== rplW Large ribosomal subunit protein uL23, Staphylococcus aureus ==

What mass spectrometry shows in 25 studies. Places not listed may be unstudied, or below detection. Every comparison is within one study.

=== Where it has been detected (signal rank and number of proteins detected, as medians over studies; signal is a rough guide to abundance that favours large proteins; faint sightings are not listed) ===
• cultured cells; #140 of 1300 (22 studies, middle half 79 to 210)

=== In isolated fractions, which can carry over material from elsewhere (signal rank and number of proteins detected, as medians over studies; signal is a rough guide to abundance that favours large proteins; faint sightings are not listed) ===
• cultured cells, culture medium; #100 of 1400 (1 study)
• cultured cells, cytoplasm; #130 of 730 (1 study)
• cultured cells, cell surface; #140 of 510 (1 study)

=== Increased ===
• monensin-resistant mutant 2 vs susceptible parent strain, in Staphylococcus aureus USA300 JE2 strains grown in Mueller-Hinton broth: 1.4× (n=2)
• monensin-resistant mutant 3 vs susceptible parent strain, in Staphylococcus aureus USA300 JE2 strains grown in Mueller-Hinton broth: 1.3× (n=2)
• monensin-resistant mutant 4 vs susceptible parent strain, in Staphylococcus aureus USA300 JE2 strains grown in Mueller-Hinton broth: 1.5× (n=2)
• growth in milk vs growth on bovine serum, in Staphylococcus aureus JE2 (MRSA) cultures grown on agar: 1.5× (n=5)

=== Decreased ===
• stationary phase vs exponential phase, in Staphylococcus aureus NCTC8325 cultures in Mueller-Hinton broth: 2.7× (n=4)
• vancomycin (8 µg/mL, 30 min) vs untreated, in cultures of vancomycin-intermediate Staphylococcus aureus strain JKD6008 grown in Mueller-Hinton medium: 2× (n=3)
• 6 h vs 3 h of growth, in secreted proteins from Staphylococcus aureus USA300 LAC cultures grown in TSB: 1.6× (n=4)
• 16 h vs 3 h of growth, in secreted proteins from Staphylococcus aureus USA300 LAC cultures grown in TSB: 1.8× (n=4)
• cefazolin (16 µg/mL) vs untreated, in Staphylococcus aureus USA300 JE2 cultures in BHI broth: 2× (n=3)
• growth on bovine serum vs growth on BHI, in Staphylococcus aureus JE2 (MRSA) cultures grown on agar: 3.1× (n=5)
• growth in milk vs growth on BHI, in Staphylococcus aureus JE2 (MRSA) cultures grown on agar: 2× (n=5)

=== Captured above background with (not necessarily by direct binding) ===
• ABP2 probe (2 uM) vs DMSO, in activity-based probe pull-downs from Staphylococcus aureus cells: 2.4× (n=3)
• ABP2 probe (5 uM) vs DMSO, in activity-based probe pull-downs from Staphylococcus aureus cells: 3.2× (n=3)
• ABP3 probe (5 uM) vs DMSO, in activity-based probe pull-downs from Staphylococcus aureus cells: 3.2× (n=3)
• ABP4 probe (2 uM) vs DMSO, in activity-based probe pull-downs from Staphylococcus aureus cells: 2.3× (n=3)
• ABP4 probe (5 uM) vs DMSO, in activity-based probe pull-downs from Staphylococcus aureus cells: 3× (n=3)